Proteome changes in human HT-29 colorectal cancer cells after 24 h of 25 µM mitragynine [1-388 of 1164]

HT-29 human colorectal adenocarcinoma cells were treated with 25 µM mitragynine or 0.1% DMSO vehicle for 24 h and compared by label-free proteomics. Mitragynine, the principal alkaloid of the kratom plant, is an opioid receptor ligand that reduces viability of these cells at micromolar concentrations.

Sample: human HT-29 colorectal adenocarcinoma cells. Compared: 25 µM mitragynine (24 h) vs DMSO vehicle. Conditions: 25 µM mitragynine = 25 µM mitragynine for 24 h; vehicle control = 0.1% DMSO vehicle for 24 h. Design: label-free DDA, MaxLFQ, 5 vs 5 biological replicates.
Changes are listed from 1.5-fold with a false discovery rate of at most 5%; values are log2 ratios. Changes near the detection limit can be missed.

Of 3627 proteins tested, 489 were higher and 675 lower in “25 µM mitragynine” than in “vehicle control”.

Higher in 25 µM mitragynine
Gene	Description	Log2 ratio	q
MTF2	Metal-response element-binding transcription factor 2	+3.2	1e-05
NCOA4	Nuclear receptor coactivator 4	+3.1	0.0003
SLC4A1AP	Kanadaptin	+2.7	0.0004
TAX1BP1	Tax1-binding protein 1	+2.7	9e-06
FTH1	Ferritin heavy chain	+2.3	8e-07
GDF15	Growth/differentiation factor 15	+2.3	9e-12
SQSTM1	Sequestosome-1	+2.2	4e-11
OGA	Protein O-GlcNAcase	+2.0	0.002
BRD4	Bromodomain-containing protein 4	+2.0	3e-07
RRBP1	Ribosome-binding protein 1	+1.9	9e-11
GCHFR	GTP cyclohydrolase 1 feedback regulatory protein	+1.9	2e-07
FTL	Ferritin light chain	+1.9	6e-07
SMS	Spermine synthase	+1.9	0.0005
DNAJB14	DnaJ homolog subfamily B member 14	+1.9	0.0003
KDELR3	ER lumen protein-retaining receptor 3	+1.8	0.004
BMI1	Polycomb complex protein BMI-1	+1.7	3e-05
HDDC2	5'-deoxynucleotidase HDDC2	+1.7	0.0005
GSS	Glutathione synthetase	+1.7	1e-05
NBR1	Next to BRCA1 gene 1 protein	+1.7	9e-05
COIL	Coilin	+1.7	0.0003
AKAP1	A-kinase anchor protein 1, mitochondrial	+1.7	9e-07
HZGJ	Dynein axonemal assembly factor 10	+1.6	1e-05
PGM3	Phosphoacetylglucosamine mutase	+1.6	0.0006
AFF4	AF4/FMR2 family member 4	+1.6	0.01
DBI	Acyl-CoA-binding protein	+1.6	1e-08
QPCT	Glutaminyl-peptide cyclotransferase	+1.6	0.0002
HSPA13	Heat shock 70 kDa protein 13	+1.6	7e-05
VPS13C	Intermembrane lipid transfer protein VPS13C	+1.6	1e-06
S100A9	Protein S100-A9	+1.6	2e-09
HGS	Hepatocyte growth factor-regulated tyrosine kinase substrate	+1.6	4e-05
GRN	Progranulin	+1.6	2e-08
IBTK	Inhibitor of Bruton tyrosine kinase	+1.6	0.0004
MEN1	Menin	+1.5	3e-05
RNMT	mRNA cap guanine-N(7) methyltransferase	+1.5	0.0003
RNF149	E3 ubiquitin-protein ligase RNF149	+1.5	0.0001
PMVK	Phosphomevalonate kinase	+1.5	1e-05
MBNL1	Muscleblind-like protein 1	+1.5	2e-07
FGFR1	Fibroblast growth factor receptor 1	+1.5	1e-05
B7Z532	60 kDa heat shock protein, mitochondrial	+1.5	3e-05
CBX4	E3 SUMO-protein ligase CBX4	+1.5	0.0002
ASNS	Asparagine synthetase [glutamine-hydrolyzing]	+1.5	9e-10
PML	Protein PML	+1.4	2e-08
WNK1	Serine/threonine-protein kinase WNK1	+1.4	0.0003
EP400	E1A-binding protein p400	+1.4	5e-05
PEX10	Peroxisome biogenesis factor 10	+1.4	0.009
KLC2	Kinesin light chain 2	+1.4	2e-05
GCLM	Glutamate--cysteine ligase regulatory subunit	+1.4	2e-06
DNAJC21	DnaJ homolog subfamily C member 21	+1.4	0.002
SNRPGP15	Putative small nuclear ribonucleoprotein G-like protein 15	+1.4	0.001
CTDSPL2	CTD small phosphatase-like protein 2	+1.4	0.05
JAK1	Tyrosine-protein kinase JAK1	+1.4	3e-06
TTF2	Transcription termination factor 2	+1.4	0.003
ZRANB2	Zinc finger Ran-binding domain-containing protein 2	+1.4	4e-06
TOLLIP	Toll-interacting protein	+1.3	3e-06
FXR2	RNA-binding protein FXR2	+1.3	0.0004
NIPSNAP3A	Protein NipSnap homolog 3A	+1.3	5e-07
EEPD1	Endonuclease/exonuclease/phosphatase family domain-containing protein 1	+1.3	0.003
CSTF2	Cleavage stimulation factor subunit 2	+1.3	1e-07
CAMK2D	Calcium/calmodulin-dependent protein kinase type II subunit delta	+1.3	1e-09
CARMIL1	F-actin-uncapping protein LRRC16A	+1.3	2e-06
CD2BP2	CD2 antigen cytoplasmic tail-binding protein 2	+1.3	0.004
Q8NB80	cDNA FLJ34106 fis, clone FCBBF3008073, highly similar to SPLICING FACTOR, ARGININE/SERINE-RICH 7	+1.3	0.05
TXNRD1	Thioredoxin reductase 1, cytoplasmic	+1.3	2e-09
LRP10	Low-density lipoprotein receptor-related protein 10	+1.3	2e-06
GSR	Glutathione reductase, mitochondrial	+1.3	2e-09
RSBN1	Lysine-specific demethylase 9	+1.3	0.02
METAP2	Methionine aminopeptidase 2	+1.3	8e-10
PHGDH	D-3-phosphoglycerate dehydrogenase	+1.2	4e-09
KHSRP	Far upstream element-binding protein 2	+1.2	7e-10
ZRSR2P1	U2 small nuclear ribonucleoprotein auxiliary factor 35 kDa subunit-related protein 1	+1.2	9e-05
MFGE8	Lactadherin	+1.2	8e-06
SEMA3B	Semaphorin-3B	+1.2	0.006
PLEKHA6	Pleckstrin homology domain-containing family A member 6	+1.2	2e-08
UTP3	Something about silencing protein 10	+1.2	9e-06
PSAT1	Phosphoserine aminotransferase	+1.2	6e-09
IFIT3	Interferon-induced protein with tetratricopeptide repeats 3	+1.2	5e-05
FABP5	Fatty acid-binding protein 5	+1.2	1e-05
SPEN	Msx2-interacting protein	+1.2	0.0001
ZMYM3	Zinc finger MYM-type protein 3	+1.2	2e-05
GOLM2	Protein GOLM2	+1.2	0.0002
AHNAK2	Protein AHNAK2	+1.2	1e-05
NUDT5	ADP-sugar pyrophosphatase	+1.2	2e-08
FGFR2-AHCYL1	Adenosylhomocysteinase	+1.2	4e-05
SPINT1	Kunitz-type protease inhibitor 1	+1.2	3e-07
BBX	HMG box transcription factor BBX	+1.2	0.001
LSG1	Large subunit GTPase 1 homolog	+1.1	8e-07
TBC1D4	TBC1 domain family member 4	+1.1	2e-06
KLC4	Kinesin light chain 4	+1.1	2e-06
PSMG1	Proteasome assembly chaperone 1	+1.1	0.001
SLC38A10	Solute carrier family 38 member 10	+1.1	3e-05
RABGAP1	Rab GTPase-activating protein 1	+1.1	2e-07
ZC3H11A	Zinc finger CCCH domain-containing protein 11A	+1.1	5e-08
HSPG2	Basement membrane-specific heparan sulfate proteoglycan core protein	+1.1	2e-09
NPNT	Nephronectin	+1.1	0.0007
B4DYZ1	ATP-dependent RNA helicase	+1.1	5e-06
ANKZF1	tRNA endonuclease ANKZF1	+1.1	0.002
ARHGDIB	Rho GDP-dissociation inhibitor 2	+1.1	0.0002
ZMYND11	Zinc finger MYND domain-containing protein 11	+1.1	5e-08
GULP1	PTB domain-containing engulfment adapter protein 1	+1.1	0.004
TMX3	Protein disulfide-isomerase TMX3	+1.1	0.001
PNISR	Arginine/serine-rich protein PNISR	+1.1	1e-06
TNKS1BP1	182 kDa tankyrase-1-binding protein	+1.1	7e-05
GOLGA3	Golgin subfamily A member 3	+1.1	6e-06
PARP9	Protein mono-ADP-ribosyltransferase PARP9	+1.1	0.004
DDX42	ATP-dependent RNA helicase DDX42	+1.1	4e-06
MIB1	E3 ubiquitin-protein ligase MIB1	+1.1	0.0004
SRM	Spermidine synthase	+1.1	0.0002
RBM26	RNA-binding protein 26	+1.1	0.0002
TAF3	Transcription initiation factor TFIID subunit 3	+1.1	0.002
COL18A1	Collagen alpha-1(XVIII) chain	+1.1	0.0001
CHD7	Chromodomain-helicase-DNA-binding protein 7	+1.1	0.0004
COA6	Cytochrome c oxidase assembly factor 6 homolog	+1.1	0.05
SLC7A11	Cystine/glutamate transporter	+1.1	1e-06
NONO	Non-POU domain-containing octamer-binding protein	+1.1	4e-10
WDR33	pre-mRNA 3' end processing protein WDR33	+1.0	0.0003
GOLGB1	Golgin subfamily B member 1	+1.0	0.0001
CCDC137	Coiled-coil domain-containing protein 137	+1.0	5e-07
ADGRG1	Adhesion G-protein coupled receptor G1	+1.0	2e-07
PRDX4	Peroxiredoxin-4	+1.0	1e-08
PDXDC1	Pyridoxal-dependent decarboxylase domain-containing protein 1	+1.0	2e-05
CCPG1	Cell cycle progression protein 1	+1.0	0.004
SARS1	Serine--tRNA ligase, cytoplasmic	+1.0	4e-06
GCLC	Glutamate--cysteine ligase catalytic subunit	+1.0	1e-06
SF3A1	Splicing factor 3A subunit 1	+1.0	1e-08
GBF1	Golgi-specific brefeldin A-resistance guanine nucleotide exchange factor 1	+1.0	8e-07
LAMB3	Laminin subunit beta-3	+1.0	3e-05
RAD50	DNA repair protein RAD50	+1.0	9e-06
DCP1A	mRNA-decapping enzyme 1A	+1.0	0.0002
ARFGEF2	Brefeldin A-inhibited guanine nucleotide-exchange protein 2	+1.0	9e-08
MON2	Protein MON2 homolog	+1.0	0.0006
ST13	Hsc70-interacting protein	+1.0	1e-06
CCT6A	T-complex protein 1 subunit zeta	+1.0	5e-09
TRIM56	E3 ubiquitin-protein ligase TRIM56	+1.0	2e-05
CAT	Catalase	+1.0	4e-10
SNRPE	Small nuclear ribonucleoprotein E	+1.0	0.003
GOLGA2	Golgin subfamily A member 2	+1.0	0.0009
PDCD5	Programmed cell death protein 5	+1.0	2e-06
ZMYM2	Zinc finger MYM-type protein 2	+1.0	0.0001
FLNA	Filamin-A	+1.0	1e-09
CDK13	Cyclin-dependent kinase 13	+1.0	0.0002
GNL3	Guanine nucleotide-binding protein-like 3	+1.0	1e-07
ENAH	Protein enabled homolog	+1.0	1e-06
SNTB1	Beta-1-syntrophin	+1.0	3e-06

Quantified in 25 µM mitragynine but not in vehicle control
Id	Protein	Replicates detected
ABHD2	Monoacylglycerol lipase ABHD2	4/5
CTU1	Cytoplasmic tRNA 2-thiolation protein 1	5/5
BHLHA15	Class A basic helix-loop-helix protein 15	5/5
B3KMT2	cDNA FLJ12511 fis, clone NT2RM2001727, highly similar to Homo sapiens ubiquitin protein ligase E3 component n-recognin 4 (UBR4), mRNA	4/5
NUS1	Dehydrodolichyl diphosphate synthase complex subunit NUS1	4/5
TNIP1	TNFAIP3-interacting protein 1	5/5
CTSS	Cathepsin S	5/5
B4E070	cDNA FLJ53519, highly similar to Rab GDP dissociation inhibitor alpha	4/5
PHKB	Phosphorylase b kinase regulatory subunit beta	5/5
CDK12	Cyclin-dependent kinase 12	4/5
DAPK1	Death-associated protein kinase 1	4/5
ANK3	Ankyrin-3	4/5
LARP1B	La-related protein 1B	4/5

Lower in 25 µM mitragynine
Gene name	Protein name	Log2 ratio	q
MT-CO1	Cytochrome c oxidase subunit 1	-3.0	2e-05
PTPN9	Tyrosine-protein phosphatase non-receptor type 9	-2.7	0.0005
UPF3B	Regulator of nonsense transcripts 3B	-2.6	8e-07
FAM210A	Protein FAM210A	-2.6	7e-06
GOT1	Aspartate aminotransferase, cytoplasmic	-2.5	1e-06
LRWD1	Leucine-rich repeat and WD repeat-containing protein 1	-2.4	0.002
CCDC71L	Coiled-coil domain-containing protein 71L	-2.3	9e-06
ALG8	Dolichyl pyrophosphate Glc1Man9GlcNAc2 alpha-1,3-glucosyltransferase	-2.1	9e-07
RAP2B	Ras-related protein Rap-2b	-2.1	5e-07
SLC25A44	Solute carrier family 25 member 44	-2.1	9e-05
NT5DC2	5'-nucleotidase domain-containing protein 2	-2.0	4e-06
SFXN2	Sideroflexin-2	-1.9	3e-05
SLC41A3	Solute carrier family 41 member 3	-1.9	9e-08
TOMM40	Mitochondrial import receptor subunit TOM40 homolog	-1.9	4e-10
GNPAT	Dihydroxyacetone phosphate acyltransferase	-1.9	7e-10
OK/KNS-cl.6	Ribosomal protein S2	-1.9	2e-08
TOR4A	Torsin-4A	-1.8	0.0002
H3C1	Histone H3.1	-1.8	8e-08
HMGCR	3-hydroxy-3-methylglutaryl-coenzyme A reductase	-1.8	4e-06
HM13	Signal peptide peptidase	-1.8	9e-09
CD151	CD151 antigen	-1.8	2e-05
OXA1L	Oxidase (Cytochrome c) assembly 1-like	-1.7	5e-06
SNRPB	Small nuclear ribonucleoprotein-associated proteins B and B'	-1.7	7e-06
KDELR2	ER lumen protein-retaining receptor 2	-1.7	1e-07
CMTR1	Cap-specific mRNA (nucleoside-2'-O-)-methyltransferase 1	-1.7	3e-08
FUNDC2	FUN14 domain-containing protein 2	-1.7	0.01
TSPAN15	Tetraspanin-15	-1.7	0.002
CHMP6	Charged multivesicular body protein 6	-1.7	5e-05
TIMM23	Mitochondrial import inner membrane translocase subunit Tim23	-1.6	5e-08
TMED2	Transmembrane emp24 domain-containing protein 2	-1.6	7e-09
TMEM14C	Transmembrane protein 14C	-1.6	5e-10
NOMO3	BOS complex subunit NOMO3	-1.6	3e-10
MYDGF	Myeloid-derived growth factor	-1.6	2e-09
RAB14	Ras-related protein Rab-14	-1.6	1e-08
MSRB2	Methionine-R-sulfoxide reductase B2, mitochondrial	-1.6	0.0006
RPUSD4	Pseudouridylate synthase RPUSD4, mitochondrial	-1.6	3e-07
TMEM70	Transmembrane protein 70, mitochondrial	-1.6	1e-08
NDUFS4	NADH dehydrogenase [ubiquinone] iron-sulfur protein 4, mitochondrial	-1.5	1e-05
SDHD	Succinate dehydrogenase [ubiquinone] cytochrome b small subunit, mitochondrial	-1.5	4e-06
PIGT	GPI-anchor transamidase component PIGT	-1.5	5e-10
EMC3	ER membrane protein complex subunit 3	-1.5	4e-07
MRPL49	Large ribosomal subunit protein mL49	-1.5	2e-08
H3-3A	Histone H3.3	-1.5	1e-09
TMEM256	Transmembrane protein 256	-1.5	0.0001
SLC35A1	CMP-sialic acid transporter	-1.5	7e-08
SPRYD4	SPRY domain-containing protein 4	-1.5	6e-06
ATP6V0C	V-type proton ATPase 16 kDa proteolipid subunit c	-1.5	8e-07
APOO	MICOS complex subunit MIC26	-1.5	3e-07
ABCB7	Iron-sulfur clusters transporter ABCB7, mitochondrial	-1.5	9e-10
CYP2S1	Cytochrome P450 2S1	-1.5	2e-09
RAB1B	Ras-related protein Rab-1B	-1.5	8e-10
RAB25	Ras-related protein Rab-25	-1.5	2e-08
RPS10	Small ribosomal subunit protein eS10	-1.5	2e-07
SYNGR2	Synaptogyrin-2	-1.5	3e-10
HSD17B11	Estradiol 17-beta-dehydrogenase 11	-1.5	2e-09
NDUFA9	NADH dehydrogenase [ubiquinone] 1 alpha subcomplex subunit 9, mitochondrial	-1.5	3e-09
TRABD	TraB domain-containing protein	-1.5	0.001
UNC93B1	Protein unc-93 homolog B1	-1.5	3e-08
SFXN5	Sideroflexin-5	-1.5	8e-08
ATP5MG	ATP synthase F(0) complex subunit g, mitochondrial	-1.5	2e-08
DPM1	Dolichol-phosphate mannosyltransferase subunit 1	-1.5	4e-10
HSD17B12	Very-long-chain 3-oxoacyl-CoA reductase	-1.4	3e-10
SLC30A7	Zinc transporter 7	-1.4	8e-09
CTCF	Transcriptional repressor CTCF	-1.4	0.03
MAGOH	Protein mago nashi homolog	-1.4	2e-08
STT3A	Dolichyl-diphosphooligosaccharide--protein glycosyltransferase subunit STT3A	-1.4	6e-10
H3BN98	40S ribosomal protein S15a	-1.4	4e-06
COX15	Heme A synthase COX15	-1.4	7e-08
GLB1L2	Beta-galactosidase-1-like protein 2	-1.4	7e-08
SFXN3	Sideroflexin-3	-1.4	6e-10
UGT8	2-hydroxyacylsphingosine 1-beta-galactosyltransferase	-1.4	7e-08
RPS19	Small ribosomal subunit protein eS19	-1.4	1e-07
YME1L1	ATP-dependent zinc metalloprotease YME1L1	-1.4	5e-08
BCS1L	Mitochondrial chaperone BCS1	-1.4	1e-08
SFXN1	Sideroflexin-1	-1.4	4e-10
SEC61A1	Protein transport protein Sec61 subunit alpha isoform 1	-1.4	9e-11
POTEE	POTE ankyrin domain family member E	-1.4	7e-05
TMEM126A	Transmembrane protein 126A	-1.4	1e-08
FARS2	Phenylalanine--tRNA ligase, mitochondrial	-1.4	2e-05
TSPO	Translocator protein	-1.3	2e-07
TBRG4	FAST kinase domain-containing protein 4	-1.3	7e-10
PDPR	Pyruvate dehydrogenase phosphatase regulatory subunit, mitochondrial	-1.3	0.005
MLEC	Malectin	-1.3	1e-09
MGLL	Monoglyceride lipase	-1.3	1e-05
SLC18B1	MFS-type transporter SLC18B1	-1.3	3e-05
A0A384MTZ1	Cytochrome b-c1 complex subunit Rieske, mitochondrial	-1.3	3e-09
RPL30	Large ribosomal subunit protein eL30	-1.3	1e-08
NCLN	BOS complex subunit NCLN	-1.3	2e-08
SLC25A11	Mitochondrial 2-oxoglutarate/malate carrier protein	-1.3	3e-10
RUSF1	RUS family member 1	-1.3	7e-08
CLDN3	Claudin-3	-1.3	3e-06
FASTKD2	FAST kinase domain-containing protein 2, mitochondrial	-1.3	9e-08
GPRC5A	Retinoic acid-induced protein 3	-1.3	5e-06
HAT1	Histone acetyltransferase type B catalytic subunit	-1.3	0.005
PTPMT1	Phosphatidylglycerophosphatase and protein-tyrosine phosphatase 1	-1.3	1e-08
MGST1	Microsomal glutathione S-transferase 1	-1.3	4e-08
COX6A1	Cytochrome c oxidase subunit 6A1, mitochondrial	-1.3	0.002
MRPL17	Large ribosomal subunit protein bL17m	-1.3	1e-05
ECT2	Protein ECT2	-1.3	2e-06
PHB2	Prohibitin-2	-1.3	4e-09
NRM	Nurim	-1.3	3e-07
MICOS13	MICOS complex subunit MIC13	-1.3	6e-08
SLC25A20	Mitochondrial carnitine/acylcarnitine carrier protein	-1.3	9e-07
SPCS3	Signal peptidase complex subunit 3	-1.3	2e-07
EMC1	ER membrane protein complex subunit 1	-1.3	6e-10
UGT1A10	UDP-glucuronosyltransferase 1A10	-1.3	2e-09
SLC25A19	Mitochondrial thiamine pyrophosphate carrier	-1.3	4e-06
YA61	glyceraldehyde-3-phosphate dehydrogenase (NADP(+)) (phosphorylating)	-1.3	2e-05
RPLP1	Large ribosomal subunit protein P1	-1.3	2e-06
FIS1	Mitochondrial fission 1 protein	-1.2	7e-06
SYPL1	Synaptophysin-like protein 1	-1.2	5e-07
SLC25A4	ADP/ATP translocase 1	-1.2	2e-06
TEX10	Testis-expressed protein 10	-1.2	3e-10
ATP5PB	ATP synthase peripheral stalk subunit b, mitochondrial	-1.2	1e-10
TMEM68	DGAT1/2-independent enzyme synthesizing storage lipids	-1.2	1e-07
RBM3	RNA-binding protein 3	-1.2	2e-07
NNT	NAD(P) transhydrogenase, mitochondrial	-1.2	3e-09
TMEM160	Transmembrane protein 160	-1.2	1e-05
F11R	Junctional adhesion molecule A	-1.2	7e-08
PUM2	Pumilio homolog 2	-1.2	0.0009
RPA2	Replication protein A 32 kDa subunit	-1.2	1e-07
DERL2	Derlin-2	-1.2	0.002
NDUFA5	NADH dehydrogenase [ubiquinone] 1 alpha subcomplex subunit 5	-1.2	3e-08
ILVBL	2-hydroxyacyl-CoA lyase 2	-1.2	1e-06
TIMM17B	Mitochondrial import inner membrane translocase subunit Tim17-B	-1.2	5e-06
HACD2	Very-long-chain (3R)-3-hydroxyacyl-CoA dehydratase 2	-1.2	4e-07
GOT2	Aspartate aminotransferase, mitochondrial	-1.2	6e-10
BRI3BP	BRI3-binding protein	-1.2	5e-08
HEATR1	HEAT repeat-containing protein 1	-1.2	2e-08
TOMM20	Mitochondrial import receptor subunit TOM20 homolog	-1.2	2e-08
PTBP3	Polypyrimidine tract-binding protein 3	-1.2	1e-07
BCKDK	Branched-chain alpha-ketoacid dehydrogenase kinase	-1.2	0.001
MEST	Mesoderm-specific transcript homolog protein	-1.2	1e-05
MSMO1	Methylsterol monooxygenase 1	-1.2	7e-07
TEX264	Testis-expressed protein 264	-1.2	0.01
MAN2A1	Alpha-mannosidase 2	-1.2	4e-09
KGD4	Alpha-ketoglutarate dehydrogenase component 4	-1.2	1e-06
MTCH2	Mitochondrial carrier homolog 2	-1.2	5e-09
USP39	Ubiquitin carboxyl-terminal hydrolase 39	-1.2	4e-07
RPN2	Dolichyl-diphosphooligosaccharide--protein glycosyltransferase subunit 2	-1.2	1e-09
ZMPSTE24	CAAX prenyl protease 1 homolog	-1.1	1e-08
DDOST	Dolichyl-diphosphooligosaccharide--protein glycosyltransferase 48 kDa subunit	-1.1	2e-09
TMEM238	Transmembrane protein 238	-1.1	4e-05
PI4KA	Phosphatidylinositol 4-kinase alpha	-1.1	0.009

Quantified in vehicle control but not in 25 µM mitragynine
Symbol	Protein	Replicates detected
RPL26	Large ribosomal subunit protein uL24	5/5
BPHL	Serine hydrolase BPHL	5/5
COX7A2L	Cytochrome c oxidase subunit 7A2-like, mitochondrial	5/5
PRKAR2A	cAMP-dependent protein kinase type II-alpha regulatory subunit	5/5
SLC29A1	Equilibrative nucleoside transporter 1	5/5
COPS8	COP9 signalosome complex subunit 8	5/5
APH1A	Gamma-secretase subunit APH-1A	5/5
JUNB	Transcription factor JunB	5/5
CSNK2B	Casein kinase II subunit beta	5/5
ANO10	Anoctamin-10	5/5
PEX11A	Peroxisomal membrane protein 11A	5/5
AURKA	Aurora kinase A	5/5
UGT1A8	UDP-glucuronosyltransferase 1A8	4/5
NLRX1	NLR family member X1	5/5
MRM2	rRNA methyltransferase 2, mitochondrial	5/5
PEX12	Peroxisome assembly protein 12	5/5
PDZD11	PDZ domain-containing protein 11	5/5
TBCB	Tubulin-folding cofactor B	5/5
TEAD3	Transcriptional enhancer factor TEF-5	5/5
TNIK	TRAF2 and NCK-interacting protein kinase	5/5
HMCES	Abasic site processing protein HMCES	5/5
RRM2	Ribonucleoside-diphosphate reductase subunit M2	5/5
FRYL	Protein furry homolog-like	5/5
SDHAF2	Succinate dehydrogenase assembly factor 2, mitochondrial	5/5
SLC39A1	Zinc transporter ZIP1	5/5
CBR4	3-oxoacyl-[acyl-carrier-protein] reductase	5/5
DHX29	ATP-dependent RNA helicase DHX29	4/5
DPY19L4	Probable C-mannosyltransferase DPY19L4	5/5
H2BC1	Histone H2B type 1-A	5/5
PPCS	Phosphopantothenate--cysteine ligase	5/5
LIG1	DNA ligase 1	5/5
ATP7A	Copper-transporting ATPase 1	5/5
MICU1	Calcium uptake protein 1, mitochondrial	5/5
DECR2	Peroxisomal 2,4-dienoyl-CoA reductase [(3E)-enoyl-CoA-producing]	5/5
DR1	Protein Dr1	5/5
B4DWC7	cDNA FLJ52979, highly similar to Homo sapiens hydroxysteroid dehydrogenase like 2 (HSDL2), mRNA	4/5
PKP4	Plakophilin-4	5/5
SLC25A33	Solute carrier family 25 member 33	5/5
ACOX3	Peroxisomal acyl-coenzyme A oxidase 3	5/5
PHF3	PHD finger protein 3	4/5
MAPK13	Mitogen-activated protein kinase 13	5/5
GPKOW	G-patch domain and KOW motifs-containing protein	5/5
EIF3M	Eukaryotic translation initiation factor 3 subunit M	5/5
ADSS2	Adenylosuccinate synthetase isozyme 2	5/5
FAM20B	Glycosaminoglycan xylosylkinase	4/5
CDYL	Chromodomain Y-like protein	5/5
TVP23C	Golgi apparatus membrane protein TVP23 homolog C	4/5
RAP1A	Ras-related protein Rap-1A	5/5
COPS4	COP9 signalosome complex subunit 4	4/5
RB1	Retinoblastoma-associated protein	5/5
OS9	Protein OS-9	4/5
PLGRKT	Plasminogen receptor (KT)	5/5
A0A0G2R4E5	MLL4/GPS2 fusion protein	5/5
ESRP2	Epithelial splicing regulatory protein 2	4/5
FAM83H	Protein FAM83H	5/5
DOCK9	Dedicator of cytokinesis protein 9	4/5
VPS52	Vacuolar protein sorting-associated protein 52 homolog	5/5
WAPL	Wings apart-like protein homolog	4/5
BSPRY	B box and SPRY domain-containing protein	5/5
NDUFAF1	Complex I intermediate-associated protein 30, mitochondrial	5/5
CDK9	Cyclin-dependent kinase 9	5/5
NT5DC3	5'-nucleotidase domain-containing protein 3	5/5
ATP6V1D	V-type proton ATPase subunit D	5/5
TUBGCP2	Gamma-tubulin complex component 2	5/5
B4E1Q1	cDNA FLJ55485, highly similar to Heat shock cognate 71 kDa protein	5/5
SLC15A4	Solute carrier family 15 member 4	5/5
SYNE2	Nesprin-2	5/5
CTDNEP1	CTD nuclear envelope phosphatase 1	5/5
SBNO1	Protein strawberry notch homolog 1	5/5
CRYBG1	Beta/gamma crystallin domain-containing protein 1	5/5
USE1	Vesicle transport protein USE1	5/5
ATP6V1B1	V-type proton ATPase subunit B, kidney isoform	5/5
EDC4	Enhancer of mRNA-decapping protein 4	4/5
PEX3	Peroxisomal biogenesis factor 3	5/5
MAFK	MAFK protein	5/5
BNIP1	Vesicle transport protein SEC20	4/5
DIS3L2	DIS3-like exonuclease 2	5/5
SYTL2	Synaptotagmin-like protein 2	4/5
TRUB1	Pseudouridylate synthase TRUB1	5/5
VPS13A	Intermembrane lipid transfer protein VPS13A	4/5
PCCA	Propionyl-CoA carboxylase alpha chain, mitochondrial	4/5
CYFIP2	Cytoplasmic FMR1-interacting protein 2	4/5
SLC9A1	Sodium/hydrogen exchanger 1	4/5
MVD	Diphosphomevalonate decarboxylase	4/5
RICTOR	Rapamycin-insensitive companion of mTOR	5/5
EVPL	Envoplakin	5/5
VIM	Vimentin	4/5
MIA	Melanoma-derived growth regulatory protein	5/5

Among the largest increases are the selective autophagy receptors SQSTM1, NBR1 and TAX1BP1, the ferritinophagy receptor NCOA4 with ferritin heavy and light chains, and GDF15, a marker of cellular stress. Decreases include mitochondrial import and respiratory-chain components such as MT-CO1, TOMM40, TIMM23 and OXA1L. The dose is above the 48 h IC50, so some changes may reflect cells beginning to die.